## Proteome of small-intestinal crypts from old ad libitum-fed mice (1 to 339 of 5433)

Crypts were isolated from the small intestine of old mice fed ad libitum, which serve as the control for a dietary restriction experiment. Crypts contain intestinal stem cells, transit-amplifying progenitors and Paneth cells. Proteins were quantified by label-free data-independent mass spectrometry.

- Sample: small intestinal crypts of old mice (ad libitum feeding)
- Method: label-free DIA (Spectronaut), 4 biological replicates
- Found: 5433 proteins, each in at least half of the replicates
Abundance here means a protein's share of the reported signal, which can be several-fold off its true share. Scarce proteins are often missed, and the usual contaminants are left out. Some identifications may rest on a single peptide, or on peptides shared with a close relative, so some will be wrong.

1. H2bc7/H2bc3/H2bc12/…, Histone H2B type 1-F/J/L — 43000 ppm
2. H4c1, Histone H4 — 29000 ppm
3. Hist1h2af/H2ac12/H2ac15, Histone H2A type 1-F — 14000 ppm
4. H3c1, Histone H3.1 — 14000 ppm
5. Atp5f1b, ATP synthase F(1) complex catalytic subunit beta, mitochondrial — 10000 ppm
6. Atp5f1a, ATP synthase F(1) complex subunit alpha, mitochondrial — 10000 ppm
7. Mdh2, Malate dehydrogenase, mitochondrial — 9600 ppm
8. Krt8, Keratin, type II cytoskeletal 8 — 9300 ppm
9. H1-3, Histone H1.3 — 8500 ppm
10. Defa6/Defa11, Alpha-defensin 6/12 — 8000 ppm
11. Atp1a1, Sodium/potassium-transporting ATPase subunit alpha-1 — 7700 ppm
12. Slc25a5, ADP/ATP translocase 2 — 7600 ppm
13. Oat, Ornithine aminotransferase, mitochondrial — 7500 ppm
14. Eef1a1, Elongation factor 1-alpha 1 — 6200 ppm
15. Hspe1, 10 kDa heat shock protein, mitochondrial — 4900 ppm
16. Itln1, Intelectin-1a — 4500 ppm
17. Defa22, Alpha-defensin 22 — 4400 ppm
18. Rps27a, Ubiquitin-ribosomal protein eS31 fusion protein — 4300 ppm
19. Ldha, L-lactate dehydrogenase A chain — 4100 ppm
20. Hnrnpa2b1, Heterogeneous nuclear ribonucleoproteins A2/B1 — 4000 ppm
21. Calm1, Calmodulin — 3900 ppm
22. Defa1, Alpha-defensin 1 — 3900 ppm
23. Lyz1, Lysozyme C-1 — 3900 ppm
24. Lgals2, Galectin-2 — 3900 ppm
25. Defa29, Alpha-defensin 29 — 3800 ppm
26. Hspa8, Heat shock cognate 71 kDa protein — 3800 ppm
27. H1-5, Histone H1.5 — 3700 ppm
28. Agr2, Anterior gradient protein 2 homolog — 3700 ppm
29. Defa20, Alpha-defensin 20 — 3700 ppm
30. Fabp1, Fatty acid-binding protein, liver — 3500 ppm
31. Actg1, Actin, cytoplasmic 2 — 3400 ppm
32. Cox6c, Cytochrome c oxidase subunit 6C — 3300 ppm
33. Hsp90ab1, Heat shock protein HSP 90-beta — 3300 ppm
34. Ppia, Peptidyl-prolyl cis-trans isomerase A — 3300 ppm
35. P4hb, Protein disulfide-isomerase — 3200 ppm
36. Defa3/Defa8, Alpha-defensin 3 — 3100 ppm
37. H1-4, Histone H1.4 — 3000 ppm
38. Ndufa4, Cytochrome c oxidase subunit NDUFA4 — 2900 ppm
39. Aldh1b1, Aldehyde dehydrogenase X, mitochondrial — 2800 ppm
40. Prdx1, Peroxiredoxin-1 — 2600 ppm
41. Rbp2, Retinol-binding protein 2 — 2600 ppm
42. Hspa9, Stress-70 protein, mitochondrial — 2600 ppm
43. Pfn1, Profilin-1 — 2500 ppm
44. Ckmt1, Creatine kinase U-type, mitochondrial — 2500 ppm
45. Aldob, Fructose-bisphosphate aldolase B — 2400 ppm
46. Calr, Calreticulin — 2300 ppm
47. Slc25a3, Solute carrier family 25 member 3 — 2200 ppm
48. Mdh1, Malate dehydrogenase, cytoplasmic — 2200 ppm
49. Cox4i1, Cytochrome c oxidase subunit 4 isoform 1, mitochondrial — 2200 ppm
50. Aco2, Aconitate hydratase, mitochondrial — 2200 ppm
51. Cps1, Carbamoyl-phosphate synthase [ammonia], mitochondrial — 2100 ppm
52. Pdia3, Protein disulfide-isomerase A3 — 2100 ppm
53. Atp1b1, Sodium/potassium-transporting ATPase subunit beta-1 — 2100 ppm
54. Hspa5, Endoplasmic reticulum chaperone BiP — 2100 ppm
55. Arg2, Arginase-2, mitochondrial — 2000 ppm
56. Vdac2, Non-selective voltage-gated ion channel VDAC2 — 2000 ppm
57. Atp5f1c, ATP synthase F(1) complex subunit gamma, mitochondrial — 2000 ppm
58. Rps16, Small ribosomal subunit protein uS9 — 1900 ppm
59. Lhx5/Lhx1, LIM/homeobox protein Lhx5 — 1900 ppm
60. Sdhb, Succinate dehydrogenase [ubiquinone] iron-sulfur subunit, mitochondrial — 1900 ppm
61. Ces2c, Acylcarnitine hydrolase — 1800 ppm
62. Zg16, Zymogen granule membrane protein 16 — 1800 ppm
63. Eef2, Elongation factor 2 — 1800 ppm
64. Gapdh, Glyceraldehyde-3-phosphate dehydrogenase — 1800 ppm
65. Cdh17, Cadherin-17 — 1800 ppm
66. Hsp90b1, Endoplasmin — 1800 ppm
67. Maoa, Amine oxidase [flavin-containing] A — 1800 ppm
68. Rps9, Small ribosomal subunit protein uS4 — 1800 ppm
69. Atp5po, ATP synthase peripheral stalk subunit OSCP, mitochondrial — 1800 ppm
70. Cs, Citrate synthase, mitochondrial — 1700 ppm
71. Lgals4, Galectin-4 — 1700 ppm
72. Defa5, Alpha-defensin 5 — 1700 ppm
73. Ak2, Adenylate kinase 2, mitochondrial — 1700 ppm
74. Fabp2, Fatty acid-binding protein, intestinal — 1600 ppm
75. Uqcrc2, Cytochrome b-c1 complex subunit 2, mitochondrial — 1600 ppm
76. Rpl31, Large ribosomal subunit protein eL31 — 1600 ppm
77. Cox5b, Cytochrome c oxidase subunit 5B, mitochondrial — 1600 ppm
78. Cir1, Corepressor interacting with RBPJ 1 — 1600 ppm
79. Mtarc2, Mitochondrial amidoxime reducing component 2 — 1500 ppm
80. Atp5pd, ATP synthase peripheral stalk subunit d, mitochondrial — 1500 ppm
81. Uqcrc1, Cytochrome b-c1 complex subunit 1, mitochondrial — 1500 ppm
82. Myl6, Myosin light polypeptide 6 — 1500 ppm
83. Hsp90aa1, Heat shock protein HSP 90-alpha — 1400 ppm
84. Cfl1, Cofilin-1 — 1400 ppm
85. H1-0, Histone H1.0 — 1400 ppm
86. Tubb4b, Tubulin beta-4B chain — 1400 ppm
87. Nme2, Nucleoside diphosphate kinase B — 1400 ppm
88. Eno1, Alpha-enolase — 1400 ppm
89. Rpl27, Large ribosomal subunit protein eL27 — 1400 ppm
90. Cox6b1, Cytochrome c oxidase subunit 6B1 — 1400 ppm
91. H1-1, Histone H1.1 — 1300 ppm
92. H1-2, Histone H1.2 — 1300 ppm
93. Txn, Thioredoxin — 1300 ppm
94. Otc, Ornithine transcarbamylase, mitochondrial — 1300 ppm
95. Rps6, Small ribosomal subunit protein eS6 — 1300 ppm
96. Etfb, Electron transfer flavoprotein subunit beta — 1300 ppm
97. Acsl1, Long-chain-fatty-acid--CoA ligase 1 — 1300 ppm
98. Tkt, Transketolase — 1300 ppm
99. Rpl6, Large ribosomal subunit protein eL6 — 1300 ppm
100. Ppib, Peptidyl-prolyl cis-trans isomerase B — 1300 ppm
101. Sema3b, Semaphorin-3B — 1300 ppm
102. Cyc1, Cytochrome c1, heme protein, mitochondrial — 1300 ppm
103. Hspd1, 60 kDa heat shock protein, mitochondrial — 1300 ppm
104. Mtco2, Cytochrome c oxidase subunit 2 — 1300 ppm
105. Vil1, Villin-1 — 1300 ppm
106. Canx, Calnexin — 1300 ppm
107. Atp5if1, ATPase inhibitor, mitochondrial — 1200 ppm
108. Rpl26, Large ribosomal subunit protein uL24 — 1200 ppm
109. Psme1, Proteasome activator complex subunit 1 — 1200 ppm
110. Ncl, Nucleolin — 1200 ppm
111. Plac8, Placenta-specific gene 8 protein — 1200 ppm
112. Hnrnpk, Heterogeneous nuclear ribonucleoprotein K — 1200 ppm
113. Rpl14, Large ribosomal subunit protein eL14 — 1200 ppm
114. Atp5f1d, ATP synthase F(1) complex subunit delta, mitochondrial — 1200 ppm
115. Ddx4, ATP-dependent RNA helicase DDX4 — 1200 ppm
116. Uqcrh, Cytochrome b-c1 complex subunit 6, mitochondrial — 1200 ppm
117. Tpi1, Triosephosphate isomerase — 1200 ppm
118. Slain1, SLAIN motif-containing protein 1 — 1200 ppm
119. Ugt1a7, UDP-glucuronosyltransferase 1A7 — 1200 ppm
120. Rpl22, Large ribosomal subunit protein eL22 — 1200 ppm
121. Rplp2, Large ribosomal subunit protein P2 — 1200 ppm
122. Rps4x, Small ribosomal subunit protein eS4 — 1200 ppm
123. Cyb5a, Cytochrome b5 — 1100 ppm
124. Hnrnpc, Heterogeneous nuclear ribonucleoproteins C1/C2 — 1100 ppm
125. Hnrnpu, Heterogeneous nuclear ribonucleoprotein U — 1100 ppm
126. Anxa4, Annexin A4 — 1100 ppm
127. Lrch4, Leucine-rich repeat and calponin homology domain-containing protein 4 — 1100 ppm
128. Ogdh, 2-oxoglutarate dehydrogenase complex component E1 — 1100 ppm
129. Rack1, Small ribosomal subunit protein RACK1 — 1100 ppm
130. Sdha, Succinate dehydrogenase [ubiquinone] flavoprotein subunit, mitochondrial — 1100 ppm
131. Acat1, Acetyl-CoA acetyltransferase, mitochondrial — 1100 ppm
132. Dstn, Destrin — 1100 ppm
133. Scp2, Sterol carrier protein 2 — 1100 ppm
134. Npm1, Nucleophosmin — 1100 ppm
135. Hba, Hemoglobin subunit alpha — 1100 ppm
136. Tufm, Elongation factor Tu, mitochondrial — 1100 ppm
137. Hnrnpa3, Heterogeneous nuclear ribonucleoprotein A3 — 1100 ppm
138. Vdac1, Non-selective voltage-gated ion channel VDAC1 — 1100 ppm
139. Rps8, Small ribosomal subunit protein eS8 — 1100 ppm
140. Sod1, Superoxide dismutase [Cu-Zn] — 1100 ppm
141. Hadh, Hydroxyacyl-coenzyme A dehydrogenase, mitochondrial — 1100 ppm
142. Idh3a, Isocitrate dehydrogenase [NAD] subunit alpha, mitochondrial — 1000 ppm
143. Rpn1, Dolichyl-diphosphooligosaccharide--protein glycosyltransferase subunit 1 — 1000 ppm
144. Ywhaz, 14-3-3 protein zeta/delta — 1000 ppm
145. Ces2e, Pyrethroid hydrolase Ces2e — 1000 ppm
146. Ran, GTP-binding nuclear protein Ran — 1000 ppm
147. Acsl5, Long-chain-fatty-acid--CoA ligase 5 — 1000 ppm
148. Mttp, Microsomal triglyceride transfer protein large subunit — 1000 ppm
149. Rps14, Small ribosomal subunit protein uS11 — 1000 ppm
150. Rpl15, Large ribosomal subunit protein eL15 — 1000 ppm
151. Hspa1b, Heat shock 70 kDa protein 1B — 1000 ppm
152. Phb2, Prohibitin-2 — 1000 ppm
153. Yeats2, YEATS domain-containing protein 2 — 1000 ppm
154. Rpl23, Large ribosomal subunit protein uL14 — 1000 ppm
155. Vim, Vimentin — 1000 ppm
156. Rpl13a, Large ribosomal subunit protein uL13 — 1000 ppm
157. Pkm, Pyruvate kinase PKM — 1000 ppm
158. Myo1a, Unconventional myosin-Ia — 1000 ppm
159. Ckb, Creatine kinase B-type — 1000 ppm
160. Hnrnpab, Heterogeneous nuclear ribonucleoprotein A/B — 990 ppm
161. Rps25, Small ribosomal subunit protein eS25 — 990 ppm
162. Aldh18a1, Delta-1-pyrroline-5-carboxylate synthase — 990 ppm
163. Cltc, Clathrin heavy chain 1 — 980 ppm
164. Suclg1, Succinate--CoA ligase [ADP/GDP-forming] subunit alpha, mitochondrial — 980 ppm
165. Atp5pb, ATP synthase peripheral stalk subunit b, mitochondrial — 980 ppm
166. Rpsa, Small ribosomal subunit protein uS2 — 970 ppm
167. Hnrnpm, Heterogeneous nuclear ribonucleoprotein M — 960 ppm
168. Anpep, Aminopeptidase N — 960 ppm
169. Gnb1, Guanine nucleotide-binding protein G(I)/G(S)/G(T) subunit beta-1 — 960 ppm
170. Cndp2, Cytosolic non-specific dipeptidase — 960 ppm
171. Uqcrfs1, Cytochrome b-c1 complex subunit Rieske, mitochondrial — 950 ppm
172. B2m, Beta-2-microglobulin — 950 ppm
173. Me2, NAD-dependent malic enzyme, mitochondrial — 940 ppm
174. Rps7, Small ribosomal subunit protein eS7 — 940 ppm
175. Rpl3, Large ribosomal subunit protein uL3 — 940 ppm
176. Epcam, Epithelial cell adhesion molecule — 940 ppm
177. Pdia6, Protein disulfide-isomerase A6 — 930 ppm
178. Ahsa1, Activator of 90 kDa heat shock protein ATPase homolog 1 — 920 ppm
179. Glud1, Glutamate dehydrogenase 1, mitochondrial — 910 ppm
180. Eif4a1, Eukaryotic initiation factor 4A-I — 910 ppm
181. Mid2, Probable E3 ubiquitin-protein ligase MID2 — 910 ppm
182. Srsf1, Serine/arginine-rich splicing factor 1 — 910 ppm
183. Tspan8, Tetraspanin-8 — 900 ppm
184. Hnrnph1, Heterogeneous nuclear ribonucleoprotein H — 890 ppm
185. Pgrmc1, Membrane-associated progesterone receptor component 1 — 890 ppm
186. Cyb5r3, NADH-cytochrome b5 reductase 3 — 880 ppm
187. Adh1, Alcohol dehydrogenase 1 — 880 ppm
188. Uqcrb, Cytochrome b-c1 complex subunit 7 — 880 ppm
189. Rps15a, Small ribosomal subunit protein uS8 — 870 ppm
190. Slc3a2, Amino acid transporter heavy chain SLC3A2 — 870 ppm
191. Maob, Amine oxidase [flavin-containing] B — 870 ppm
192. Pabpc1, Polyadenylate-binding protein 1 — 870 ppm
193. Bdh1, D-beta-hydroxybutyrate dehydrogenase, mitochondrial — 860 ppm
194. Mocs3, Adenylyltransferase and sulfurtransferase MOCS3 — 860 ppm
195. Cat, Catalase — 860 ppm
196. Rplp1, Large ribosomal subunit protein P1 — 860 ppm
197. Rpl30, Large ribosomal subunit protein eL30 — 850 ppm
198. Rpl28, Large ribosomal subunit protein eL28 — 850 ppm
199. Hnrnpa1, Heterogeneous nuclear ribonucleoprotein A1 — 840 ppm
200. Prkcsh, Glucosidase 2 subunit beta — 840 ppm
201. Dld, Dihydrolipoyl dehydrogenase, mitochondrial — 840 ppm
202. Tmem254, Transmembrane protein 254 — 840 ppm
203. Rpl13, Large ribosomal subunit protein eL13 — 840 ppm
204. H2az1/H2az2, Histone H2A.Z — 840 ppm
205. Ppa1, Inorganic pyrophosphatase — 840 ppm
206. Taldo1, Transaldolase — 840 ppm
207. Atp5pf, ATP synthase peripheral stalk subunit F6, mitochondrial — 830 ppm
208. Rps21, Small ribosomal subunit protein eS21 — 830 ppm
209. Psap, Prosaposin — 830 ppm
210. Gpd1, Glycerol-3-phosphate dehydrogenase [NAD(+)], cytoplasmic — 820 ppm
211. Atp5mf, ATP synthase F(0) complex subunit f, mitochondrial — 820 ppm
212. Rps3a, Small ribosomal subunit protein eS1 — 820 ppm
213. Rpl38, Large ribosomal subunit protein eL38 — 810 ppm
214. Rpl27a, Large ribosomal subunit protein uL15 — 810 ppm
215. Phb1, Prohibitin 1 — 810 ppm
216. Ywhag, 14-3-3 protein gamma — 810 ppm
217. Ndufs1, NADH-ubiquinone oxidoreductase 75 kDa subunit, mitochondrial — 810 ppm
218. Ces2a, Pyrethroid hydrolase Ces2a — 800 ppm
219. Arf4, ADP-ribosylation factor 4 — 800 ppm
220. Rpn2, Dolichyl-diphosphooligosaccharide--protein glycosyltransferase subunit 2 — 800 ppm
221. Rps12, Small ribosomal subunit protein eS12 — 800 ppm
222. Rab11a, Ras-related protein Rab-11A — 790 ppm
223. Rps11, Small ribosomal subunit protein uS17 — 790 ppm
224. Prdx6, Peroxiredoxin-6 — 790 ppm
225. Rpl8, Large ribosomal subunit protein uL2 — 790 ppm
226. Epha1, Ephrin type-A receptor 1 — 790 ppm
227. Sucla2, Succinate--CoA ligase [ADP-forming] subunit beta, mitochondrial — 790 ppm
228. Lmnb1, Lamin-B1 — 780 ppm
229. Fh, Fumarate hydratase, mitochondrial — 780 ppm
230. Hbb-b1, Hemoglobin subunit beta-1 — 770 ppm
231. Eftud2, 116 kDa U5 small nuclear ribonucleoprotein component — 770 ppm
232. Rplp0, Large ribosomal subunit protein uL10 — 770 ppm
233. Pigr, Polymeric immunoglobulin receptor — 770 ppm
234. Rab1a, Ras-related protein Rab-1A — 760 ppm
235. Crip1, Cysteine-rich protein 1 — 760 ppm
236. Rps3, Small ribosomal subunit protein uS3 — 760 ppm
237. Ddx17, Probable ATP-dependent RNA helicase DDX17 — 750 ppm
238. Rpl7a, Large ribosomal subunit protein eL8 — 740 ppm
239. Ndufc2, NADH dehydrogenase [ubiquinone] 1 subunit C2 — 740 ppm
240. Chdh, Choline dehydrogenase, mitochondrial — 740 ppm
241. Ptma, Prothymosin alpha — 740 ppm
242. Rps13, Small ribosomal subunit protein uS15 — 740 ppm
243. Mtch2, Mitochondrial carrier homolog 2 — 740 ppm
244. Rpl12, Large ribosomal subunit protein uL11 — 730 ppm
245. Pls1, Plastin-1 — 730 ppm
246. Sfn, 14-3-3 protein sigma — 730 ppm
247. Tubb5, Tubulin beta-5 chain — 730 ppm
248. Cox5a, Cytochrome c oxidase subunit 5A, mitochondrial — 730 ppm
249. Hmgb1, High mobility group protein B1 — 730 ppm
250. Aldoa, Fructose-bisphosphate aldolase A — 730 ppm
251. Rpl22l1, Ribosomal protein eL22-like 1 — 720 ppm
252. Anxa13, Annexin A13 — 720 ppm
253. Anxa2, Annexin A2 — 720 ppm
254. Sfpq, Splicing factor, proline- and glutamine-rich — 720 ppm
255. Gng12, Guanine nucleotide-binding protein G(I)/G(S)/G(O) subunit gamma-12 — 710 ppm
256. Ywhae, 14-3-3 protein epsilon — 710 ppm
257. Got2, Aspartate aminotransferase, mitochondrial — 710 ppm
258. Gdi2, Rab GDP dissociation inhibitor beta — 710 ppm
259. Ganab, Neutral alpha-glucosidase AB — 700 ppm
260. Immt, MICOS complex subunit Mic60 — 700 ppm
261. Cbr1, Carbonyl reductase [NADPH] 1 — 700 ppm
262. Actn4, Alpha-actinin-4 — 700 ppm
263. Fkbp2, Peptidyl-prolyl cis-trans isomerase FKBP2 — 690 ppm
264. Pgk1, Phosphoglycerate kinase 1 — 690 ppm
265. Etfa, Electron transfer flavoprotein subunit alpha, mitochondrial — 690 ppm
266. Eef1d, Elongation factor 1-delta — 690 ppm
267. Pmpcb, Mitochondrial-processing peptidase subunit beta — 690 ppm
268. Myh14, Myosin-14 — 680 ppm
269. Myl12b, Myosin regulatory light chain 12B — 680 ppm
270. Mtatp8, ATP synthase F(0) complex subunit 8 — 680 ppm
271. Rrbp1, Ribosome-binding protein 1 — 680 ppm
272. Cmpk1, UMP-CMP kinase — 680 ppm
273. Rps10, Small ribosomal subunit protein eS10 — 670 ppm
274. Arpc4, Actin-related protein 2/3 complex subunit 4 — 670 ppm
275. Rpl21, Large ribosomal subunit protein eL21 — 670 ppm
276. Pa2g4, Proliferation-associated protein 2G4 — 670 ppm
277. Msn, Moesin — 670 ppm
278. Gnai2, Guanine nucleotide-binding protein G(i) subunit alpha-2 — 670 ppm
279. Suclg2, Succinate--CoA ligase [GDP-forming] subunit beta, mitochondrial — 670 ppm
280. Rpl5, Large ribosomal subunit protein uL18 — 660 ppm
281. Fbp2, Fructose-1,6-bisphosphatase isozyme 2 — 660 ppm
282. Cycs, Cytochrome c, somatic — 660 ppm
283. Gmds, GDP-mannose 4,6 dehydratase — 660 ppm
284. Rpl35, Large ribosomal subunit protein uL29 — 650 ppm
285. Pcbp1, Poly(rC)-binding protein 1 — 650 ppm
286. Gsto1, Glutathione S-transferase omega-1 — 650 ppm
287. Ptbp1, Polypyrimidine tract-binding protein 1 — 650 ppm
288. Erap1, Endoplasmic reticulum aminopeptidase 1 — 640 ppm
289. Vwa8, von Willebrand factor A domain-containing protein 8 — 640 ppm
290. Hadhb, Trifunctional enzyme subunit beta, mitochondrial — 640 ppm
291. Acaa2, 3-ketoacyl-CoA thiolase, mitochondrial — 640 ppm
292. Pklr, Pyruvate kinase PKLR — 630 ppm
293. Prdx3, Thioredoxin-dependent peroxide reductase, mitochondrial — 630 ppm
294. Rpl9, Large ribosomal subunit protein uL6 — 630 ppm
295. Dhrs4, Dehydrogenase/reductase SDR family member 4 — 630 ppm
296. Cox7a2, Cytochrome c oxidase subunit 7A2, mitochondrial — 630 ppm
297. Tmpo, Lamina-associated polypeptide 2, isoforms alpha/zeta — 630 ppm
298. Ctnna1, Catenin alpha-1 — 620 ppm
299. Myl1/Myl3, Myosin light chain 1/3, skeletal muscle isoform — 620 ppm
300. Ndufa13, NADH dehydrogenase [ubiquinone] 1 alpha subcomplex subunit 13 — 620 ppm
301. Rdh7, Retinol dehydrogenase 7 — 620 ppm
302. Dhrs1, Dehydrogenase/reductase SDR family member 1 — 620 ppm
303. Rpl10a, Large ribosomal subunit protein uL1 — 620 ppm
304. Tkfc, Triokinase/FMN cyclase — 610 ppm
305. Srsf3, Serine/arginine-rich splicing factor 3 — 610 ppm
306. Gsta1, Glutathione S-transferase A1 — 610 ppm
307. Nherf1, Na(+)/H(+) exchange regulatory cofactor NHE-RF1 — 610 ppm
308. Rps2, Small ribosomal subunit protein uS5 — 610 ppm
309. Mpp1, 55 kDa erythrocyte membrane protein — 610 ppm
310. Lap3, Cytosol aminopeptidase — 610 ppm
311. Stmn1, Stathmin — 600 ppm
312. Timm13, Mitochondrial import inner membrane translocase subunit Tim13 — 600 ppm
313. Rpl18a, Large ribosomal subunit protein eL20 — 600 ppm
314. Rps28, Small ribosomal subunit protein eS28 — 600 ppm
315. Tpm2, Tropomyosin beta chain — 600 ppm
316. Serpinb1a, Leukocyte elastase inhibitor A — 600 ppm
317. Lmna, Prelamin-A/C — 600 ppm
318. Ezr, Ezrin — 600 ppm
319. Pdia4, Protein disulfide-isomerase A4 — 600 ppm
320. Myh9, Myosin-9 — 590 ppm
321. Pdhb, Pyruvate dehydrogenase E1 component subunit beta, mitochondrial — 590 ppm
322. Park7, Parkinson disease protein 7 homolog — 590 ppm
323. P01878, Ig alpha chain C region — 580 ppm
324. Aldh1a1, Aldehyde dehydrogenase 1A1 — 580 ppm
325. Hnrnpf, Heterogeneous nuclear ribonucleoprotein F — 580 ppm
326. Gstp1, Glutathione S-transferase P 1 — 580 ppm
327. Ssr3, Translocon-associated protein subunit gamma — 580 ppm
328. Rpl24, Large ribosomal subunit protein eL24 — 580 ppm
329. Hmgb2, High mobility group protein B2 — 580 ppm
330. Nono, Non-POU domain-containing octamer-binding protein — 580 ppm
331. Pdha1, Pyruvate dehydrogenase E1 component subunit alpha, somatic form, mitochondrial — 580 ppm
332. Anp32a, Acidic leucine-rich nuclear phosphoprotein 32 family member A — 580 ppm
333. Rac1, Ras-related C3 botulinum toxin substrate 1 — 580 ppm
334. Eef1g, Elongation factor 1-gamma — 580 ppm
335. Echs1, Enoyl-CoA hydratase, mitochondrial — 580 ppm
336. Myo1d, Unconventional myosin-Id — 580 ppm
337. Slc12a2, Solute carrier family 12 member 2 — 570 ppm
338. Nucb1, Nucleobindin-1 — 570 ppm
339. Rpl17, Large ribosomal subunit protein uL22 — 570 ppm

Many Paneth-cell alpha-defensins, lysozyme and intelectin-1a appear among the most abundant proteins, together with histones and mitochondrial respiratory proteins. Absorptive-lineage proteins such as liver fatty acid-binding protein, retinol-binding protein 2 and aldolase B are also detected near the top.